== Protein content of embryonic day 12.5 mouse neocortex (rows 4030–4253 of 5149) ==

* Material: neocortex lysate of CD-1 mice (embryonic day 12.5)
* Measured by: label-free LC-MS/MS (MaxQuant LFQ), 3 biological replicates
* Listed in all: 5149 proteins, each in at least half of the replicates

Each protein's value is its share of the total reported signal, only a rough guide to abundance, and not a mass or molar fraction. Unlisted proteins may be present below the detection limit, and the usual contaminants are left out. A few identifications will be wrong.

Iscu [Q9D7P6]: 12 ppm; Madd [Q80U28]: 12 ppm; Vps50 [Q8CI71]: 12 ppm; Dennd11 [Q3UHG7]: 12 ppm; Osbpl2 [Q8BX94]: 12 ppm; Yipf3 [Q3UDR8]: 12 ppm, detected in 2 of 3; Ankrd13a [Q80UP5]: 12 ppm; Ppcs [Q8VDG5]: 12 ppm; Naa38 [Q9D2U5]: 12 ppm; Smg7 [Q5RJH6]: 12 ppm; Ncoa1 [P70365]: 12 ppm; Polr1b [P70700]: 12 ppm; Nsl1 [Q8K305]: 12 ppm; Taf7 [Q9R1C0]: 12 ppm; Mapda [Q80SY6]: 12 ppm; Ankrd11 [E9Q4F7]: 12 ppm; Pomp [Q9CQT5]: 11 ppm; Oscp1 [Q8BHW2]: 11 ppm; Rfx1 [P48377]: 11 ppm; D030056L22Rik [Q8VCE4]: 11 ppm.
Serf2 [P84102]: 11 ppm; Dennd6a [Q8BH65]: 11 ppm; Tmco1 [Q921L3]: 11 ppm, detected in 2 of 3; Mecp2 [Q9Z2D6]: 11 ppm; Polr2f [P61219]: 11 ppm; Vps37c [Q8R105]: 11 ppm; Snap25 [P60879]: 11 ppm; Dcaf5 [Q80T85]: 11 ppm; Fcho2 [Q3UQN2]: 11 ppm; Sirt6 [P59941]: 11 ppm; Nacad [Q5SWP3]: 11 ppm; Rbsn [Q80Y56]: 11 ppm; Ogfod1 [Q3U0K8]: 11 ppm; Dpp8 [Q80YA7]: 11 ppm; Slc16a1 [P53986]: 11 ppm; Phf20l1 [Q8CCJ9]: 11 ppm; Arhgap23 [Q69ZH9]: 11 ppm; Diaph2 [O70566]: 11 ppm; Dmap1 [Q9JI44]: 11 ppm; Pik3c3 [Q6PF93]: 11 ppm.
Zer1 [Q80ZJ6]: 11 ppm; Rb1 [P13405]: 11 ppm; Grk6 [O70293]: 11 ppm; Ncaph2 [Q8BSP2]: 11 ppm; Igfbp2 [P47877]: 11 ppm; Epc2 [Q8C0I4]: 11 ppm; Birc5 [O70201]: 11 ppm; Klhl22 [Q99JN2]: 11 ppm; Cradd [O88843]: 11 ppm; Slc4a1 [P04919]: 11 ppm; Cc2d1a [Q8K1A6]: 11 ppm; Fv1 [P70213]: 11 ppm; Nhlrc2 [Q8BZW8]: 11 ppm; Cenph [Q9QYM8]: 11 ppm; Hspa1a/Hspa1b [Q61696]: 11 ppm; Ehbp1 [Q69ZW3]: 11 ppm; Ctsl [P06797]: 11 ppm; Kif5a [P33175]: 11 ppm; Trim35 [Q8C006]: 11 ppm; Pcdhgc3 [Q91XX1]: 11 ppm.
Gramd4 [Q8CB44]: 11 ppm; Mipep [A6H611]: 11 ppm, detected in 2 of 3; Derl1 [Q99J56]: 11 ppm; Pnma8b [G3X9N3]: 11 ppm; Ascc2 [Q91WR3]: 11 ppm; Plekha5 [E9Q6H8]: 11 ppm; Ophn1 [Q99J31]: 11 ppm; Hax1 [O35387]: 11 ppm, detected in 2 of 3; Snx17 [Q8BVL3]: 11 ppm; Mrpl1 [Q99N96]: 11 ppm, detected in 2 of 3; Rbms2 [Q8VC70]: 11 ppm; Otx1 [P80205]: 11 ppm; Creld1 [Q91XD7]: 11 ppm; Prr12 [E9PYL2]: 11 ppm; Slc25a13 [Q9QXX4]: 11 ppm; Zfpl1 [Q9DB43]: 11 ppm; Eef2k [O08796]: 11 ppm, detected in 2 of 3; Camk2a [P11798]: 11 ppm; Gpn1 [Q8VCE2]: 11 ppm; Dock6 [Q8VDR9]: 11 ppm.
Acad8 [Q9D7B6]: 11 ppm; Ckmt1 [P30275]: 11 ppm; Spryd4 [Q91WK1]: 11 ppm; Bod1 [Q5SQY2]: 11 ppm, detected in 2 of 3; Telo2 [Q9DC40]: 11 ppm; Satb2 [Q8VI24]: 11 ppm; Nsmce2 [Q91VT1]: 11 ppm; Ndufb1 [P0DN34]: 11 ppm; Fgfr3 [Q61851]: 11 ppm, detected in 2 of 3; Araf [P04627]: 11 ppm; Trappc1 [Q5NCF2]: 11 ppm, detected in 2 of 3; Thbs1 [P35441]: 11 ppm; Cnksr2 [Q80YA9]: 11 ppm; Slit1 [Q80TR4]: 11 ppm; Arxes2/Arxes1 [C0HK80]: 11 ppm; Cog8 [Q9JJA2]: 11 ppm; Ppp2r5b [Q6PD28]: 11 ppm; Ier3ip1 [Q9CR20]: 11 ppm; Agk [Q9ESW4]: 11 ppm, detected in 2 of 3; Riok3 [Q9DBU3]: 11 ppm.
Spcs1 [Q9D958]: 11 ppm, detected in 2 of 3; Smg8 [Q8VE18]: 11 ppm; Mvb12a [Q78HU3]: 11 ppm; Engase [Q8BX80]: 11 ppm; Gtf2a2 [Q80ZM7]: 11 ppm, detected in 2 of 3; Otulin [Q3UCV8]: 11 ppm; Sec24d [Q6NXL1]: 11 ppm; Ercc2 [O08811]: 11 ppm; Hagh [Q99KB8]: 11 ppm; Vps37a [Q8CHS8]: 11 ppm, detected in 2 of 3; Fadd [Q61160]: 11 ppm; Q5EBG8 (Uncharacterized protein C1orf50 homolog): 11 ppm; Dnajb2 [Q9QYI5]: 11 ppm; Panx1 [Q9JIP4]: 11 ppm, detected in 2 of 3; Ift74 [Q8BKE9]: 11 ppm; Coq6 [Q8R1S0]: 11 ppm; Chlsn [Q9CXL3]: 11 ppm; Hsd17b8 [P50171]: 11 ppm; Thap11 [Q9JJD0]: 11 ppm; Camsap3 [Q80VC9]: 11 ppm.
Bsdc1 [Q80Y55]: 11 ppm; Spg21 [Q9CQC8]: 11 ppm, detected in 2 of 3; Morc3 [F7BJB9]: 11 ppm; Tax1bp1 [Q3UKC1]: 11 ppm; Ccnb1 [P24860]: 11 ppm; Casp2 [P29594]: 11 ppm, detected in 2 of 3; Tbk1 [Q9WUN2]: 11 ppm; Slc35b2 [Q91ZN5]: 11 ppm, detected in 2 of 3; Ccdc88c [Q6VGS5]: 11 ppm; Rab11fip5 [Q8R361]: 10 ppm; Akr1b10 [S4R2G9]: 10 ppm; Tnc [Q80YX1]: 10 ppm; Sema4c [Q64151]: 10 ppm; 3110009E18Rik [Q9CRW3]: 10 ppm, detected in 2 of 3; Pus1 [Q9WU56]: 10 ppm, detected in 2 of 3; Carmil1 [Q6EDY6]: 10 ppm, detected in 2 of 3; Mgrn1 [Q9D074]: 10 ppm; Smarca1 [Q6PGB8]: 10 ppm, detected in 2 of 3; Pigu [Q8K358]: 10 ppm; Incenp [Q9WU62]: 10 ppm.
Cwf19l2 [Q8BG79]: 10 ppm; Pank4 [Q80YV4]: 10 ppm; Fam118b [Q8C569]: 10 ppm; Col3a1 [P08121]: 10 ppm; Tsc22d4 [Q9EQN3]: 10 ppm; Gng12 [Q9DAS9]: 10 ppm; Serpinf1 [P97298]: 10 ppm; Ggps1 [Q9WTN0]: 10 ppm; Arfip2 [Q8K221]: 10 ppm; Gca [Q8VC88]: 10 ppm, detected in 2 of 3; Slmap [Q3URD3]: 10 ppm; Opa3 [Q505D7]: 10 ppm; Cep97 [Q9CZ62]: 10 ppm; Rfx3 [P48381]: 10 ppm; Btg1/Btg2 [P62325]: 10 ppm; Ankrd50 [F7BE84]: 10 ppm; Ypel5 [P62700]: 10 ppm; Mllt1 [Q9ERL0]: 10 ppm; Nuf2 [Q99P69]: 10 ppm; Cox7c [P17665]: 10 ppm, detected in 2 of 3.
Gpn3 [Q9D3W4]: 10 ppm; Ap4m1 [Q9JKC7]: 10 ppm; Pan2 [Q8BGF7]: 10 ppm; Atxn3 [Q9CVD2]: 10 ppm; Thg1l [Q9CY52]: 10 ppm; Elp6 [Q8BK75]: 10 ppm; Sema7a [Q9QUR8]: 10 ppm, detected in 2 of 3; Mrpl10 [Q3TBW2]: 10 ppm; App [P12023]: 10 ppm; Kdm2a [P59997]: 10 ppm; Golga7 [Q91W53]: 10 ppm; Timm10 [P62073]: 10 ppm, detected in 2 of 3; Dph2 [Q9CR25]: 10 ppm; Tsc1 [Q9EP53]: 10 ppm; Jmy [Q9QXM1]: 10 ppm; Ankrd44 [B2RXR6]: 10 ppm; Esyt1 [Q3U7R1]: 10 ppm; Parp2 [O88554]: 10 ppm; Mta3 [Q924K8]: 10 ppm; Wdr81 [Q5ND34]: 10 ppm.
Lamtor5 [Q9D1L9]: 10 ppm; Tgm2 [P21981]: 10 ppm; Odf2 [A3KGV1]: 10 ppm; Ralgps2 [Q9ERD6]: 10 ppm; Aar2 [Q9D2V5]: 10 ppm; Dab1 [P97318]: 10 ppm; Fam120c [Q8C3F2]: 10 ppm; Gorab [Q8BRM2]: 10 ppm; Mrpl37 [Q921S7]: 10 ppm; Fat3 [Q8BNA6]: 10 ppm, detected in 2 of 3; Nfya [P23708]: 10 ppm, detected in 2 of 3; Tbp/Tbpl2 [P29037]: 10 ppm; Arsb [P50429]: 10 ppm, detected in 2 of 3; Peg12 [Q9WVA7]: 10 ppm; Chmp2b [Q8BJF9]: 10 ppm; Lxn [P70202]: 10 ppm; Syap1 [Q9D5V6]: 9.9 ppm, detected in 2 of 3; Cog2 [Q921L5]: 9.9 ppm; Clip3 [B9EHT4]: 9.9 ppm; Fgd4 [Q91ZT5]: 9.9 ppm.
Wwp2 [Q9DBH0]: 9.9 ppm; Vps72 [Q62481]: 9.9 ppm, detected in 2 of 3; Tfam [P40630]: 9.9 ppm, detected in 2 of 3; Actr6 [Q9D864]: 9.9 ppm; E2f4 [Q8R0K9]: 9.9 ppm; Mlst8 [Q9DCJ1]: 9.9 ppm, detected in 2 of 3; Ndufb9 [Q9CQJ8]: 9.9 ppm, detected in 2 of 3; Pacsin3 [Q99JB8]: 9.9 ppm, detected in 2 of 3; Trappc5 [Q9CQA1]: 9.8 ppm, detected in 2 of 3; Pax6 [P63015]: 9.8 ppm, detected in 2 of 3; Bcas3 [Q8CCN5]: 9.8 ppm; Apba1 [B2RUJ5]: 9.8 ppm, detected in 2 of 3; Mia2 [Q91ZV0]: 9.8 ppm; Mier1 [Q5UAK0]: 9.8 ppm; Uros [P51163]: 9.8 ppm; Xrcc4 [Q924T3]: 9.8 ppm, detected in 2 of 3; Eif3j1 [Q3UGC7]: 9.8 ppm, detected in 2 of 3; Polr3a [B2RXC6]: 9.8 ppm; Uprt [B1AVZ0]: 9.8 ppm; Srp19 [Q9D7A6]: 9.8 ppm.
Smug1 [Q6P5C5]: 9.8 ppm, detected in 2 of 3; Pdpk1 [Q9Z2A0]: 9.8 ppm; Abcd2 [Q61285]: 9.7 ppm; Evi5l [H3BKQ3]: 9.7 ppm.